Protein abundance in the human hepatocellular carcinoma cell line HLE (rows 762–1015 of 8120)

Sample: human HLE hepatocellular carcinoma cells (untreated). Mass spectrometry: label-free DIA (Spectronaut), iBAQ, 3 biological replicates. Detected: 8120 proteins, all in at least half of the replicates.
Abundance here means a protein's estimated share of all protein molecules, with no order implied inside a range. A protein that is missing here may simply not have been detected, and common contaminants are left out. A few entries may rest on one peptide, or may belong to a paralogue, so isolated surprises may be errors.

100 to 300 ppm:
• AASDHPPT, L-aminoadipate-semialdehyde dehydrogenase-phosphopantetheinyl transferase
• ABCB6, ATP-binding cassette sub-family B member 6
• ABRACL, Costars family protein ABRACL
• ACSL3, Fatty acid CoA ligase Acsl3
• ACTR1B, Beta-centractin
• ADA, Adenosine deaminase
• ADH5, Alcohol dehydrogenase class-3
• ADISSP, Adipose-secreted signaling protein
• ADSL, Adenylosuccinate lyase
• ADSS2, Adenylosuccinate synthetase isozyme 2
• AHNAK2, Protein AHNAK2
• AIFM1, Apoptosis-inducing factor 1, mitochondrial
• AIMP2, Aminoacyl tRNA synthase complex-interacting multifunctional protein 2
• AK1, Adenylate kinase isoenzyme 1
• AK6, Adenylate kinase isoenzyme 6
• ALDH2, Aldehyde dehydrogenase, mitochondrial
• ALDH7A1, Alpha-aminoadipic semialdehyde dehydrogenase
• ANP32E, Acidic leucine-rich nuclear phosphoprotein 32 family member E
• AP2B1, AP-2 complex subunit beta
• AP2M1, AP-2 complex subunit mu
• API5, Apoptosis inhibitor 5
• ARF6, ADP-ribosylation factor 6
• ARPC2, Actin-related protein 2/3 complex subunit 2
• ASNS, Asparagine synthetase [glutamine-hydrolyzing]
• ATAD3A, ATPase family AAA domain-containing protein 3A
• ATOX1, Copper transport protein ATOX1
• ATP1B1, Sodium/potassium-transporting ATPase subunit beta-1
• ATP1B3, Sodium/potassium-transporting ATPase subunit beta-3
• ATP5PB, ATP synthase peripheral stalk subunit b, mitochondrial
• ATXN2L, Ataxin-2-like protein
• BAG2, BAG family molecular chaperone regulator 2
• BAZ1A, Bromodomain adjacent to zinc finger domain protein 1A
• BCCIP, BRCA2 and CDKN1A-interacting protein
• BOP1, Ribosome biogenesis protein BOP1
• BTF3L4, Transcription factor BTF3 homolog 4
• C11orf98, Uncharacterized protein C11orf98
• CAD, Multifunctional protein CAD
• CAPZA2, F-actin-capping protein subunit alpha-2
• CAST, Calpastatin
• CAVIN3, Caveolae-associated protein 3
• CBX5, Chromobox protein homolog 5
• CCAR2, Cell cycle and apoptosis regulator protein 2
• CCDC124, Coiled-coil domain-containing protein 124
• CD2AP, CD2-associated protein
• CD59, CD59 glycoprotein
• CDK2, Cyclin-dependent kinase 2
• CHCHD2, Coiled-coil-helix-coiled-coil-helix domain-containing protein 2
• CHMP2A, Charged multivesicular body protein 2a
• CHMP4B, Charged multivesicular body protein 4b
• CHTOP, Chromatin target of PRMT1 protein
• CLIC4, Chloride intracellular channel protein 4
• CLTB, Clathrin light chain B
• COPA, Coatomer subunit alpha
• COPB1, Coatomer subunit beta
• COPE, Coatomer subunit epsilon
• COPS8, COP9 signalosome complex subunit 8
• COX20, Cytochrome c oxidase assembly protein COX20, mitochondrial
• COX7A2, Cytochrome c oxidase subunit 7A2, mitochondrial
• CREB1, Cyclic AMP-responsive element-binding protein 1
• CSDE1, Cold shock domain-containing protein E1
• CSNK2A1, Casein kinase II subunit alpha
• CTNNA1, Catenin alpha-1
• CYC1, Cytochrome c1, heme protein, mitochondrial
• DBI, Acyl-CoA-binding protein
• DBN1, Drebrin
• DBNL, Drebrin-like protein
• DCTPP1, dCTP pyrophosphatase 1
• DDAH2, Putative hydrolase DDAH2
• DDB1, DNA damage-binding protein 1
• DDX1, ATP-dependent RNA helicase DDX1
• DDX27, Probable ATP-dependent RNA helicase DDX27
• DDX47, Probable ATP-dependent RNA helicase DDX47
• DDX6, Probable ATP-dependent RNA helicase DDX6
• DFFA, DNA fragmentation factor subunit alpha
• DKC1, H/ACA ribonucleoprotein complex subunit DKC1
• DLAT, Dihydrolipoyllysine-residue acetyltransferase component of pyruvate dehydrogenase complex, mitochondrial
• DNAJA1, DnaJ homolog subfamily A member 1
• DNM1L, Dynamin-1-like protein
• DPYSL3, Dihydropyrimidinase-related protein 3
• DRAP1, Dr1-associated corepressor
• DYNC1H1, Cytoplasmic dynein 1 heavy chain 1
• EBNA1BP2, Probable rRNA-processing protein EBP2
• EEF1E1, Eukaryotic translation elongation factor 1 epsilon-1
• EHD1, EH domain-containing protein 1
• EIF2A, Eukaryotic translation initiation factor 2A
• EIF3J, Eukaryotic translation initiation factor 3 subunit J
• EIF3M, Eukaryotic translation initiation factor 3 subunit M
• EIF4G1, Eukaryotic translation initiation factor 4 gamma 1
• EIF4G2, Eukaryotic translation initiation factor 4 gamma 2
• EIF5, Eukaryotic translation initiation factor 5
• EML4, Echinoderm microtubule-associated protein-like 4
• FAF1, FAS-associated factor 1
• FAM50A, Protein FAM50A
• FARSA, Phenylalanine--tRNA ligase alpha subunit
• FDPS, Farnesyl pyrophosphate synthase
• FH, Fumarate hydratase, mitochondrial
• GALK1, Galactokinase
• GALNT2, Polypeptide N-acetylgalactosaminyltransferase 2
• GCLM, Glutamate--cysteine ligase regulatory subunit
• GDI1, Rab GDP dissociation inhibitor alpha
• GEMIN2, Gem-associated protein 2
• GLS, Glutaminase kidney isoform, mitochondrial
• GMPS, GMP synthase [glutamine-hydrolyzing]
• GNL3, Guanine nucleotide-binding protein-like 3
• GNPDA2, Glucosamine-6-phosphate deaminase 2
• GRPEL1, GrpE protein homolog 1, mitochondrial
• GSPT1, Eukaryotic peptide chain release factor GTP-binding subunit ERF3A
• GSS, Glutathione synthetase
• GTPBP4, GTP-binding protein 4
• GTSF1, Gametocyte-specific factor 1
• H1-0, Histone H1.0
• HAUS4, HAUS augmin-like complex subunit 4
• HIGD1A, HIG1 domain family member 1A, mitochondrial
• HMOX1, Heme oxygenase 1
• HP1BP3, Heterochromatin protein 1-binding protein 3
• IARS1, Isoleucine--tRNA ligase, cytoplasmic
• IDH2, Isocitrate dehydrogenase [NADP], mitochondrial
• ILK, Scaffold protein ILK
• IMMT, MICOS complex subunit MIC60
• IMP4, U3 small nucleolar ribonucleoprotein protein IMP4
• ITPA, Inosine triphosphate pyrophosphatase
• KIF5B, Kinesin-1 heavy chain
• KRAS, GTPase KRas
• LARS1, Leucine--tRNA ligase, cytoplasmic
• LETM1, Mitochondrial proton/calcium exchanger protein
• LLPH, Protein LLP homolog
• LMAN2, Vesicular integral-membrane protein VIP36
• LSM4, U6 snRNA-associated Sm-like protein LSm4
• LTA4H, Leukotriene A-4 hydrolase
• MAGI3, Membrane-associated guanylate kinase, WW and PDZ domain-containing protein 3
• MANF, Mesencephalic astrocyte-derived neurotrophic factor
• MARCKS, Myristoylated alanine-rich C-kinase substrate
• MAT2B, Methionine adenosyltransferase 2 subunit beta
• MCTS1, Malignant T-cell-amplified sequence 1
• MRPL11, Large ribosomal subunit protein uL11m
• MRPL12, Large ribosomal subunit protein bL12m
• MRPS34, Small ribosomal subunit protein mS34
• MRPS7, Small ribosomal subunit protein uS7m
• MTCH2, Mitochondrial carrier homolog 2
• MYDGF, Myeloid-derived growth factor
• NAA10, N-alpha-acetyltransferase 10
• NAGK, N-acetyl-D-glucosamine kinase
• NAPA, Alpha-soluble NSF attachment protein
• NCEH1, Neutral cholesterol ester hydrolase 1
• NDUFAF2, NADH dehydrogenase [ubiquinone] 1 alpha subcomplex assembly factor 2
• NDUFB10, NADH dehydrogenase [ubiquinone] 1 beta subcomplex subunit 10
• NDUFS3, NADH dehydrogenase [ubiquinone] iron-sulfur protein 3, mitochondrial
• NMT1, Glycylpeptide N-tetradecanoyltransferase 1
• NOP10, H/ACA ribonucleoprotein complex subunit 3
• NOP16, Nucleolar protein 16
• NOP56, Nucleolar protein 56
• NPEPPS, Puromycin-sensitive aminopeptidase
• NUDCD2, NudC domain-containing protein 2
• NUDT5, ADP-sugar pyrophosphatase
• NUP93, Nuclear pore complex protein Nup93
• PABPC4, Polyadenylate-binding protein 4
• PAFAH1B1, Platelet-activating factor acetylhydrolase IB subunit beta
• PARP1, Poly [ADP-ribose] polymerase 1
• PCNP, PEST proteolytic signal-containing nuclear protein
• PDCD6, Programmed cell death protein 6
• PDHA1, Pyruvate dehydrogenase E1 component subunit alpha, somatic form, mitochondrial
• PDLIM7, PDZ and LIM domain protein 7
• PEPD, Xaa-Pro dipeptidase
• PFDN5, Prefoldin subunit 5
• PFKL, ATP-dependent 6-phosphofructokinase, liver type
• PGAM5, Serine/threonine-protein phosphatase PGAM5, mitochondrial
• PGRMC1, Membrane-associated progesterone receptor component 1
• PIN1, Peptidyl-prolyl cis-trans isomerase NIMA-interacting 1
• PITPNB, Phosphatidylinositol transfer protein beta isoform
• PNP, Purine nucleoside phosphorylase
• PPP1CB, Serine/threonine-protein phosphatase PP1-beta catalytic subunit
• PPP1R14B, Protein phosphatase 1 regulatory subunit 14B
• PRKAR1A, cAMP-dependent protein kinase type I-alpha regulatory subunit
• PRKDC, DNA-dependent protein kinase catalytic subunit
• PSMD1, 26S proteasome non-ATPase regulatory subunit 1
• PSMD8, 26S proteasome non-ATPase regulatory subunit 8
• PSMD9, 26S proteasome non-ATPase regulatory subunit 9
• PSPC1, Paraspeckle component 1
• PURA, Transcriptional activator protein Pur-alpha
• PYGL, Glycogen phosphorylase, liver form
• RAB18, Ras-related protein Rab-18
• RAB5C, Ras-related protein Rab-5C
• RBM39, RNA-binding protein 39
• RBM4B, RNA-binding protein 4B
• RBX1, E3 ubiquitin-protein ligase RBX1
• RCC2, Protein RCC2
• RCN1, Reticulocalbin-1
• RECQL, ATP-dependent DNA helicase Q1
• REXO2, Oligoribonuclease, mitochondrial
• RFC4, Replication factor C subunit 4
• RNF169, E3 ubiquitin-protein ligase RNF169
• RPA3, Replication protein A 14 kDa subunit
• RPL37A, Large ribosomal subunit protein eL43
• RPN2, Dolichyl-diphosphooligosaccharide--protein glycosyltransferase subunit 2
• RRAS, Ras-related protein R-Ras
• RRBP1, Ribosome-binding protein 1
• RRS1, Ribosome biogenesis regulatory protein homolog
• RTRAF, RNA transcription, translation and transport factor protein
• SAE1, SUMO-activating enzyme subunit 1
• SARS1, Serine--tRNA ligase, cytoplasmic
• SDHB, Succinate dehydrogenase [ubiquinone] iron-sulfur subunit, mitochondrial
• SEC11A, Signal peptidase complex catalytic subunit SEC11A
• SEC61G, Protein transport protein Sec61 subunit gamma
• SERPINB6, Serpin B6
• SF3A1, Splicing factor 3A subunit 1
• SF3A3, Splicing factor 3A subunit 3
• SF3B1, Splicing factor 3B subunit 1
• SF3B3, Splicing factor 3B subunit 3
• SFXN1, Sideroflexin-1
• SH3GL1, Endophilin-A2
• SH3KBP1, SH3 domain-containing kinase-binding protein 1
• SLC25A6, ADP/ATP translocase 3
• SPCS1, Signal peptidase complex subunit 1
• SPTAN1, Spectrin alpha chain, non-erythrocytic 1
• SPTBN1, Spectrin beta chain, non-erythrocytic 1
• SRSF11, Serine/arginine-rich splicing factor 11
• STAT1, Signal transducer and activator of transcription 1-alpha/beta
• STAU1, Double-stranded RNA-binding protein Staufen homolog 1
• STOML2, Stomatin-like protein 2, mitochondrial
• SUGT1, Protein SGT1 homolog
• SUPT16H, FACT complex subunit SPT16
• TAX1BP3, Tax1-binding protein 3
• TFAM, Transcription factor A, mitochondrial
• TLN1, Talin-1
• TMED10, Transmembrane emp24 domain-containing protein 10
• TMEM109, Voltage-gated monoatomic cation channel TMEM109
• TNPO1, Transportin-1
• TOMM34, Mitochondrial import receptor subunit TOM34
• TOP1, DNA topoisomerase 1
• TP53I3, Quinone oxidoreductase PIG3
• TWF1, Twinfilin-1
• TWF2, Twinfilin-2
• U2SURP, U2 snRNP-associated SURP motif-containing protein
• UBAP2L, Ubiquitin-associated protein 2-like
• UBE2Z, Ubiquitin-conjugating enzyme E2 Z
• UBXN1, UBX domain-containing protein 1
• UCK2, Uridine-cytidine kinase 2
• UFC1, Ubiquitin-fold modifier-conjugating enzyme 1
• UQCRB, Cytochrome b-c1 complex subunit 7
• UQCRC2, Cytochrome b-c1 complex subunit 2, mitochondrial
• UQCRFS1, Cytochrome b-c1 complex subunit Rieske, mitochondrial
• UQCRQ, Cytochrome b-c1 complex subunit 8
• VAPB, Vesicle-associated membrane protein-associated protein B/C
• VBP1, Prefoldin subunit 3
• VDAC3, Non-selective voltage-gated ion channel VDAC3
• VPS29, Vacuolar protein sorting-associated protein 29
• VPS35, Vacuolar protein sorting-associated protein 35
• VTA1, Vacuolar protein sorting-associated protein VTA1 homolog
• WBP2, WW domain-binding protein 2
• XRN2, 5'-3' exoribonuclease 2
• YBX3, Y-box-binding protein 3

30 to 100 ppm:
• DDX46, Probable ATP-dependent RNA helicase DDX46
• DLD, Dihydrolipoyl dehydrogenase, mitochondrial
• STX7, Syntaxin-7